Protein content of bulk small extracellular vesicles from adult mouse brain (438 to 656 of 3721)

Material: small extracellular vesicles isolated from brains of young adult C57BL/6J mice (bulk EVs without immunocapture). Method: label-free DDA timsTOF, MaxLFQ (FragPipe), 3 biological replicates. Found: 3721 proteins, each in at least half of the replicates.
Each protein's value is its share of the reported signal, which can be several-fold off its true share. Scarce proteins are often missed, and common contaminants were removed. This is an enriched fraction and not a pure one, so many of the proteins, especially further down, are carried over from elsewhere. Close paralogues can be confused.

438. Plppr4 Phospholipid phosphatase-related protein type 4  0.043%
439. Pfn1 Profilin-1  0.043%
440. Gabbr1 Gamma-aminobutyric acid type B receptor subunit 1  0.043%
441. Rap2b Ras-related protein Rap-2b  0.043%
442. Hepacam Hepatic and glial cell adhesion molecule  0.043%
443. Gdpd1 Lysophospholipase D GDPD1  0.043%
444. Bri3bp BRI3-binding protein  0.043%
445. Cd200 OX-2 membrane glycoprotein  0.043%
446. Rab5a Ras-related protein Rab-5A  0.043%
447. Syngap1 Ras/Rap GTPase-activating protein SynGAP  0.043%
448. Cct3 T-complex protein 1 subunit gamma  0.043%
449. Grm3 Metabotropic glutamate receptor 3  0.042%
450. Slc8a2 Sodium/calcium exchanger 2  0.042%
451. Cdc37 Hsp90 co-chaperone Cdc37  0.042%
452. Cyrib CYFIP-related Rac1 interactor B  0.042%
453. Phf24 PHD finger protein 24  0.042%
454. C1qb Complement C1q subcomponent subunit B  0.042%
455. Rab35 Ras-related protein Rab-35  0.042%
456. Glud1 Glutamate dehydrogenase 1, mitochondrial  0.042%
457. Prnp Major prion protein  0.042%
458. Ppp2r5e Serine/threonine-protein phosphatase 2A 56 kDa regulatory subunit epsilon isoform  0.042%
459. Ipo4 Importin-4  0.042%
460. Ncan Neurocan core protein  0.042%
461. Hyou1 Hypoxia up-regulated protein 1  0.042%
462. Gabrb3 Gamma-aminobutyric acid receptor subunit beta-3  0.042%
463. Vgf Neurosecretory protein VGF  0.042%
464. Atp2b4 Plasma membrane calcium-transporting ATPase 4  0.042%
465. Dpysl3 Dihydropyrimidinase-related protein 3  0.042%
466. Lnpep Leucyl-cystinyl aminopeptidase  0.042%
467. Atp5mg ATP synthase F(0) complex subunit g, mitochondrial  0.042%
468. Atp1b3 Sodium/potassium-transporting ATPase subunit beta-3  0.042%
469. Stum Protein stum homolog  0.042%
470. Robo2 Roundabout homolog 2  0.042%
471. Atp5f1a ATP synthase F(1) complex subunit alpha, mitochondrial  0.042%
472. Tecr Very-long-chain enoyl-CoA reductase  0.042%
473. Itgb1 Integrin beta-1  0.041%
474. Gabra1 Gamma-aminobutyric acid receptor subunit alpha-1  0.041%
475. Pfn2 Profilin-2  0.041%
476. Rps12 Small ribosomal subunit protein eS12  0.041%
477. Rap1b Ras-related protein Rap-1b  0.041%
478. Fam234b Protein FAM234B  0.041%
479. Gnb5 Guanine nucleotide-binding protein subunit beta-5  0.041%
480. Akap5 A-kinase anchor protein 5  0.041%
481. Actr1a Alpha-centractin  0.041%
482. Pacsin1 Protein kinase C and casein kinase substrate in neurons protein 1  0.041%
483. Sparcl1 SPARC-like protein 1  0.041%
484. Ywhab 14-3-3 protein beta/alpha  0.041%
485. P4hb Protein disulfide-isomerase  0.041%
486. App Amyloid-beta precursor protein  0.04%
487. Prdx5 Peroxiredoxin-5, mitochondrial  0.04%
488. Nucb1 Nucleobindin-1  0.04%
489. H2bc26 Histone H2B type 3-B  0.04%
490. Slc25a3 Solute carrier family 25 member 3  0.04%
491. Gng2 Guanine nucleotide-binding protein G(I)/G(S)/G(O) subunit gamma-2  0.04%
492. Prom1 Prominin-1  0.04%
493. Pygm Glycogen phosphorylase, muscle form  0.04%
494. Acsl6 Long-chain-fatty-acid--CoA ligase 6  0.04%
495. Rab5c Ras-related protein Rab-5C  0.04%
496. Rpn1 Dolichyl-diphosphooligosaccharide--protein glycosyltransferase subunit 1  0.04%
497. Tmx1 Thioredoxin-related transmembrane protein 1  0.04%
498. Col6a1 Collagen alpha-1(VI) chain  0.039%
499. Ahcy Adenosylhomocysteinase  0.039%
500. Pip4k2a Phosphatidylinositol 5-phosphate 4-kinase type-2 alpha  0.039%
501. Emb Embigin  0.039%
502. Cntn1 Contactin-1  0.039%
503. Enpp6 Glycerophosphocholine cholinephosphodiesterase ENPP6  0.039%
504. Sncb Beta-synuclein  0.039%
505. Nckap1 Nck-associated protein 1  0.039%
506. Ran GTP-binding nuclear protein Ran  0.039%
507. Slc8a1 Sodium/calcium exchanger 1  0.039%
508. Septin7 Septin-7  0.039%
509. Pde10a cAMP and cAMP-inhibited cGMP 3',5'-cyclic phosphodiesterase 10A  0.039%
510. Negr1 Neuronal growth regulator 1  0.039%
511. Gna13 Guanine nucleotide-binding protein subunit alpha-13  0.039%
512. Septin11 Septin-11  0.038%
513. Nptxr Neuronal pentraxin receptor  0.038%
514. Gng12 Guanine nucleotide-binding protein G(I)/G(S)/G(O) subunit gamma-12  0.038%
515. Septin5 Septin-5  0.038%
516. Ugp2 UTP--glucose-1-phosphate uridylyltransferase  0.038%
517. Ptpn9 Tyrosine-protein phosphatase non-receptor type 9  0.038%
518. Dstn Destrin  0.038%
519. Slc4a10 Sodium-driven chloride bicarbonate exchanger  0.038%
520. Tmem163 Transmembrane protein 163  0.038%
521. Gja1 Gap junction alpha-1 protein  0.038%
522. Erp29 Endoplasmic reticulum resident protein 29  0.038%
523. Gabrg2 Gamma-aminobutyric acid receptor subunit gamma-2  0.038%
524. Sema7a Semaphorin-7A  0.038%
525. S1pr1 Sphingosine 1-phosphate receptor 1  0.038%
526. Ppp2r5c Serine/threonine-protein phosphatase 2A 56 kDa regulatory subunit gamma isoform  0.037%
527. Arf5 ADP-ribosylation factor 5  0.037%
528. Cyfip1 Cytoplasmic FMR1-interacting protein 1  0.037%
529. Mif Macrophage migration inhibitory factor  0.037%
530. Ctsb Cathepsin B  0.037%
531. Bsg Basigin  0.037%
532. Sgip1 SH3-containing GRB2-like protein 3-interacting protein 1  0.037%
533. Rftn2 Raftlin-2  0.037%
534. Relch RAB11-binding protein RELCH  0.037%
535. Scn4b Sodium channel regulatory subunit beta-4  0.037%
536. Snca Alpha-synuclein  0.037%
537. Clcn3 H(+)/Cl(-) exchange transporter 3  0.037%
538. Psmd3 26S proteasome non-ATPase regulatory subunit 3  0.037%
539. Wdr1 WD repeat-containing protein 1  0.037%
540. Eef2 Elongation factor 2  0.037%
541. Tmx3 Protein disulfide-isomerase TMX3  0.037%
542. Rab4b Ras-related protein Rab-4B  0.037%
543. Mras Ras-related protein M-Ras  0.037%
544. Cul5 Cullin-5  0.037%
545. Nme2 Nucleoside diphosphate kinase B  0.037%
546. Hpcal4 Hippocalcin-like protein 4  0.037%
547. Cnrip1 CB1 cannabinoid receptor-interacting protein 1  0.036%
548. Sorl1 Sortilin-related receptor  0.036%
549. Cept1 Choline/ethanolaminephosphotransferase 1  0.036%
550. Wfs1 Wolframin  0.036%
551. Atl1 Atlastin-1  0.036%
552. Prxl2a Peroxiredoxin-like 2A  0.036%
553. Septin3 Neuronal-specific septin-3  0.036%
554. Lair1 Leukocyte-associated immunoglobulin-like receptor 1  0.036%
555. Rac3 Ras-related C3 botulinum toxin substrate 3  0.036%
556. Gna11 Guanine nucleotide-binding protein subunit alpha-11  0.036%
557. Taok3 Serine/threonine-protein kinase TAO3  0.036%
558. Ube2d2 Ubiquitin-conjugating enzyme E2 D2  0.036%
559. Acot7 Cytosolic acyl coenzyme A thioester hydrolase  0.036%
560. Cct5 T-complex protein 1 subunit epsilon  0.036%
561. Mboat7 Membrane-bound acylglycerophosphatidylinositol O-acyltransferase MBOAT7  0.036%
562. Epb41l1 Band 4.1-like protein 1  0.036%
563. Mtpn Myotrophin  0.036%
564. Gria1 Glutamate receptor 1  0.036%
565. Pafah1b2 Platelet-activating factor acetylhydrolase IB subunit alpha2  0.035%
566. Sh3gl2 Endophilin-A1  0.035%
567. Calb2 Calretinin  0.035%
568. Ankh Mineralization regulator ANKH  0.035%
569. Pcyox1l Prenylcysteine oxidase 1-like  0.035%
570. Rab3gap2 Rab3 GTPase-activating protein non-catalytic subunit  0.035%
571. Tmem9b Transmembrane protein 9B  0.035%
572. Rps25 Small ribosomal subunit protein eS25  0.035%
573. Src Proto-oncogene tyrosine-protein kinase Src  0.035%
574. Rpl27a Large ribosomal subunit protein uL15  0.035%
575. Gstm5 Glutathione S-transferase Mu 5  0.035%
576. Cadps Calcium-dependent secretion activator 1  0.035%
577. Ncs1 Neuronal calcium sensor 1  0.034%
578. C1qc Complement C1q subcomponent subunit C  0.034%
579. Cct8 T-complex protein 1 subunit theta  0.034%
580. Tor1a Torsin-1A  0.034%
581. Pllp Plasmolipin  0.034%
582. Anxa11 Annexin A11  0.034%
583. Pde2a cGMP-dependent 3',5'-cyclic phosphodiesterase  0.034%
584. Slc24a2 Sodium/potassium/calcium exchanger 2  0.034%
585. Ptprn Receptor-type tyrosine-protein phosphatase-like N  0.034%
586. Tcp1 T-complex protein 1 subunit alpha  0.034%
587. Rcn2 Reticulocalbin-2  0.034%
588. Cst3 Cystatin-C  0.034%
589. Prkar2b cAMP-dependent protein kinase type II-beta regulatory subunit  0.034%
590. Rab14 Ras-related protein Rab-14  0.034%
591. Kcna2 Potassium voltage-gated channel subfamily A member 2  0.034%
592. Arhgap1 Rho GTPase-activating protein 1  0.034%
593. C1qa Complement C1q subcomponent subunit A  0.034%
594. Pi4ka Phosphatidylinositol 4-kinase alpha  0.034%
595. Col6a5 Collagen alpha-5(VI) chain  0.033%
596. Cand1 Cullin-associated NEDD8-dissociated protein 1  0.033%
597. Rps6 Small ribosomal subunit protein eS6  0.033%
598. Lrp1 Prolow-density lipoprotein receptor-related protein 1  0.033%
599. Nudt3 Diphosphoinositol polyphosphate phosphohydrolase 1  0.033%
600. Dad1 Dolichyl-diphosphooligosaccharide--protein glycosyltransferase subunit DAD1  0.033%
601. Tspan31 Tetraspanin-31  0.033%
602. Rpsa Small ribosomal subunit protein uS2  0.033%
603. Pebp1 Phosphatidylethanolamine-binding protein 1  0.033%
604. Sdcbp Syntenin-1  0.033%
605. Tbc1d24 TBC1 domain family member 24  0.033%
606. Prdx6 Peroxiredoxin-6  0.033%
607. Dnm1l Dynamin-1-like protein  0.033%
608. Lancl2 LanC-like protein 2  0.033%
609. Pgrmc2 Membrane-associated progesterone receptor component 2  0.033%
610. Mdh2 Malate dehydrogenase, mitochondrial  0.033%
611. Mpdu1 Mannose-P-dolichol utilization defect 1 protein  0.033%
612. Rhog Rho-related GTP-binding protein RhoG  0.033%
613. Kctd12 BTB/POZ domain-containing protein KCTD12  0.033%
614. Tmed3 Transmembrane emp24 domain-containing protein 3  0.033%
615. Gng3 Guanine nucleotide-binding protein G(I)/G(S)/G(O) subunit gamma-3  0.033%
616. Cpd Carboxypeptidase D  0.033%
617. Abcb11 Bile salt export pump  0.033%
618. Syt12 Synaptotagmin-12  0.033%
619. Lin7c Protein lin-7 homolog C  0.032%
620. Psmb7 Proteasome subunit beta type-7  0.032%
621. Sidt1 SID1 transmembrane family member 1  0.032%
622. Gng7 Guanine nucleotide-binding protein G(I)/G(S)/G(O) subunit gamma-7  0.032%
623. Tspan9 Tetraspanin-9  0.032%
624. Fxyd6 FXYD domain-containing ion transport regulator 6  0.032%
625. Mlc1 Membrane protein MLC1  0.032%
626. Cops2 COP9 signalosome complex subunit 2  0.032%
627. Capza1 F-actin-capping protein subunit alpha-1  0.032%
628. Mtch2 Mitochondrial carrier homolog 2  0.032%
629. Cct2 T-complex protein 1 subunit beta  0.032%
630. Flnb Filamin-B  0.032%
631. Rgs7 Regulator of G-protein signaling 7  0.032%
632. Ube2n Ubiquitin-conjugating enzyme E2 N  0.032%
633. Pfkm ATP-dependent 6-phosphofructokinase, muscle type  0.032%
634. Ergic3 Endoplasmic reticulum-Golgi intermediate compartment protein 3  0.032%
635. Sirpa Tyrosine-protein phosphatase non-receptor type substrate 1  0.032%
636. Cdh13 Cadherin-13  0.032%
637. Cldn1 Claudin-1  0.032%
638. Nlgn3 Neuroligin-3  0.032%
639. Git1 ARF GTPase-activating protein GIT1  0.032%
640. Rpl37 Large ribosomal subunit protein eL37  0.032%
641. Cyp7b1 Cytochrome P450 7B1  0.032%
642. Tubb2b Tubulin beta-2B chain  0.032%
643. Csnk2a1 Casein kinase II subunit alpha  0.031%
644. Rab6b Ras-related protein Rab-6B  0.031%
645. Fscn1 Fascin  0.031%
646. Cct7 T-complex protein 1 subunit eta  0.031%
647. Atg9a Autophagy-related protein 9A  0.031%
648. Myo1c Unconventional myosin-Ic  0.031%
649. Slc7a14 Solute carrier family 7 member 14  0.031%
650. Sema4f Semaphorin-4F  0.031%
651. Pdia6 Protein disulfide-isomerase A6  0.031%
652. Pgap1 GPI inositol-deacylase  0.031%
653. Maob Amine oxidase [flavin-containing] B  0.031%
654. Rph3a Rabphilin-3A  0.031%
655. Maoa Amine oxidase [flavin-containing] A  0.031%
656. Oga Protein O-GlcNAcase  0.031%